# Phosphatidylcholine, sphingomyelin, hexosylceramide and lysophospholipid species in cerebrum of control female mice

The right-hemisphere cerebrum was taken from female mice carrying a floxed cerebroside sulfotransferase (CST) gene but no Plp1-CreERT driver, so sulfatide synthesis is intact. These animals are the controls for a model of adult-onset, oligodendrocyte-specific sulfatide loss. Lipids were measured by shotgun lipidomics in positive ion mode. This mode covers phosphatidylcholines, sphingomyelins, hexosylceramides, lysophospholipids and acylcarnitines.

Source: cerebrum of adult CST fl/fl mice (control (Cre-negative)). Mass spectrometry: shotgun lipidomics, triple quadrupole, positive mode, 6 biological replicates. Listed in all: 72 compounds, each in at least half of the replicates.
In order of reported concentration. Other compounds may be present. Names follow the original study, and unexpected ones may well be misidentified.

PC 16:0/18:1; HexCer 18:1;O2/24:1; PC 16:0_16:0; PC 18:0/18:1; HexCer 18:1;O2/22:0;O; PC 18:2/18:2 or PC 16:0/20:4; HexCer 18:1;O2/24:1;O or HexCer 18:1;O2/25:0; PC 16:0/22:6 or PC 18:2/20:4; PC 18:2/20:2 or PC 18:0/20:4; HexCer 18:1;O2/24:0;O; HexCer 18:1;O2/23:0;O; SM 18:1;O2/18:0; PC 16:0/18:0; PC 18:0/18:2 or PC 18:1/18:1; HexCer 18:1;O2/24:0; PC 18:0/22:6; HexCer 18:1;O2/23:0 or HexCer 18:1;O2/22:1;O; PC 18:1/20:4 or PC 16:0/22:5; HexCer 18:1;O2/22:0.
PC 16:1_16:0 or PC 14:1_18:0; LPE 22:6; HexCer 18:1;O2/20:0;O; PC 18:1/22:6 or PC 18:2/22:5; LPC 16:0; LPE 18:1; PC 16:0/18:2; PC O-16:0/20:0; HexCer 18:1;O2/25:1 or HexCer 18:1;O2/24:2;O; SM 18:1;O2/24:1; HexCer 18:1;O2/24:2; LPE 20:4; PC O-34:1 or PC O-34:2; HexCer 18:1;O2/22:1; SM 18:1;O2/18:1; PC P-14:0/16:0; HexCer 18:1;O2/18:0;O; HexCer 18:1;O2/21:0;O; HexCer 18:1;O2/22:2;O.
LPC 18:1; LPE 18:0; LPC 18:0; PC 18:1/18:2 or PC 16:0/20:3; LPE 16:1; LPE P-18:1; LPE 22:4; LPE 20:1; HexCer 18:1;O2/25:1;O or HexCer 18:1;O2/26:0; HexCer 18:1;O2/20:0; SM 18:1;O2/20:0; PC O-18:0/18:1 or PC P-18:0/18:0; LPE 16:0; PC P-18:1/20:1 or PC P-16:1/22:1; SM 18:1;O2/16:0; PC 18:0/22:5; PC 14:0_16:0; PC 18:0/22:4 or PC 20:0/20:4 or PC 20:2/20:2; PC 18:0/20:2 or PC P-18:2/22:6.
PC O-16:0/18:0; LPE P-16:0; PC 18:0/20:3; PC P-18:0/20:0 or PC P-16:0/22:0; LPC 14:1; LPC 20:4; SM 18:1;O2/22:0; LPC 22:6; PC 18:0/20:1 or PC P-18:1/22:6; SM 18:1;O2/23:0; LPE 20:3; CAR 16:0; CAR 18:1; CAR 18:0; CAR 14:0.

PC 16:0/18:1 is the leading species in this panel. Hexosylceramides rank high, many of them hydroxylated or very-long-chain. In brain this class is mostly myelin galactosylceramide. Acylcarnitines sit at the bottom of the list.